== Gallus gallus UV excision repair protein RAD23 (RAD23B) [F1N9B7] ==

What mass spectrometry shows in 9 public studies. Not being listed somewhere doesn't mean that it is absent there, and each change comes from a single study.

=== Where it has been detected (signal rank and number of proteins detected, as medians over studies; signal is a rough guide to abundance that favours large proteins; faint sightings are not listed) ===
embryonic fibroblasts  #510 of 2300 (1 study)
brain  #900 of 6300 (1 study)
chondrogenic micromass culture  #1000 of 5900 (1 study)
bursa of Fabricius (Gallus gallus with Reticuloendotheliosis virus)  #1000 of 5600 (1 study)
liver  #1200 of 5300 (1 study)
breast muscle  #680 of 1300 (1 study)
midbrain  #1400 of 5800 (1 study)
DT40 cells  #1500 of 5100 (2 studies, 1000 to 2100)

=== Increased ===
day 6 vs day 1 of chondrogenic culture — chondrogenic micromass cultures from chicken embryonic limb bud chondroprogenitor cells — 1.5-fold (n=3)